ZNF496 (Zinc finger protein 496) in Homo sapiens [Q96IT1]

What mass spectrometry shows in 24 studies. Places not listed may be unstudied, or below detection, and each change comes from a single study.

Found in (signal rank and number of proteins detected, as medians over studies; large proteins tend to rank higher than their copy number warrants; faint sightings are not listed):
* D283 Med cells [rank 5000 of 9600 (1 study)]
* 1321N1 cells [rank 6700 of 11000 (1 study)]
* lymphoma cell lines [rank 6200 of 9100 (1 study)]
* PC-3 cells [rank 6200 of 9000 (1 study)]
* Merkel cell carcinoma xenograft tumor (Homo sapiens with Mus musculus) [rank 7200 of 11000 (1 study)]

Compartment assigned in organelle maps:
* nucleus [NCI-H2009 cells, HEK293 cells]
* high-density nucleosol, including ribosome [HCC827 cells]
* nucleus, including speckles [MCF7 cells]

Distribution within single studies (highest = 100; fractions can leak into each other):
* autonomic ganglia cancer cell lines 100, bone cancer cell lines 67, endometrium cancer cell lines 57, ovary cancer cell lines 45, down to pleura cancer cell lines 23
* HCC1187 cells 100, BT-549 cells 87, HCC1569 cells 68, HCC1954 cells 66, down to HCC1937 cells 54
* MDA-MB-453 cells 100, HCC1599 cells 91, MDA-MB-468 cells 70, BT-549 cells 67, down to SUM185PE cells 50

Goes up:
* human IMR90 lung fibroblasts | 8 uM Bortezomib (4 h) vs untreated, proliferative cells | 1.6x (n=4)
* chromatin fraction of human U2OS cells | H2O2 (5 min) vs untreated | 1.8x (n=4)
* chromatin fraction of human U2OS cells | H2O2 (20 min) vs untreated | 1.7x (n=4)

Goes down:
* human HCT116 cells with auxin-inducible degron-tagged UPF1 | auxin-induced UPF1 depletion (24 h) vs DMSO | 1.8x (n=4)
* proliferative early-passage human IMR90 lung fibroblasts | DMAG-17 (3 days) vs untreated | 1.7x (n=3)
* human IMR90 lung fibroblasts | replicative senescence vs proliferative, both treated with 8 uM Bortezomib for 4 h | 1.6x (n=4)
* induced hepatocytes differentiated from human iPSCs in culture vs human induced pluripotent stem cells | induced hepatocytes vs iPSCs, both control | quantified only in iPSC control (n=5)
* H9 human embryonic stem cells differentiating into induced neurons by NGN2 induction | day 1 vs day 0 of neuronal differentiation | 2.2x (n=2)
* H9 human embryonic stem cells differentiating into induced neurons by NGN2 induction | day 2 vs day 0 of neuronal differentiation | 4x (n=2)
* H9 human embryonic stem cells differentiating into induced neurons by NGN2 induction | day 4 vs day 0 of neuronal differentiation | 3.5x (n=2)
* H9 human embryonic stem cells differentiating into induced neurons by NGN2 induction | day 6 vs day 0 of neuronal differentiation | 3.5x (n=2); this study has 3 more such comparisons
* human iPSC-derived cells carrying doxycycline-inducible NGN2, cultured feeder-free | day 14 of neuronal induction vs undifferentiated iPSCs | quantified only in iPSC (n=3)
* human iPSC-derived endothelial cells vs human induced pluripotent stem cells | iPSC-derived endothelial cells (day 21) vs undifferentiated iPSCs | quantified only in iPSC (n=3)
* human induced pluripotent stem cells differentiated into keratinocytes in culture | day 17 of differentiation vs day 0 | 3.4x (n=5)
* human Ff-I01 iPSCs differentiated into hepatocyte-like cells in 2D culture | day 13 of differentiation vs day 0 iPSCs | 2.5x (n=3)
* human Ff-I01 iPSCs differentiated into hepatocyte-like cells in 2D culture | day 21 of differentiation vs day 0 iPSCs | 4.6x (n=3)
* human MCF7 breast cancer cells | tamoxifen-resistant (TAMR) vs parental, both serum-starved and unstimulated | quantified only in parental 0 min (n=3)
* human NB1 neuroblastoma cells | ALKAL2 with lorlatinib vs ALKAL2 alone, 24 h | 1.5x (n=2)
* human NCI-H660 cells | compound T (48 h) vs DMSO | 1.9x (n=3)
* human PC3 cells | compound T (48 h) vs DMSO | quantified only in PC3 DMSO (n=3)
* human SH-SY5Y neuroblastoma cells | differentiation for 10 days vs undifferentiated, wild type | 1.6x (n=3)

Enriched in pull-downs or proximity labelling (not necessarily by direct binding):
* immunoprecipitates from human U2OS cells | anti-SUMO2/3 IP vs control IgG IP, in SENP3 knockout cells | quantified only in KO SUMO2/3 IP (n=3)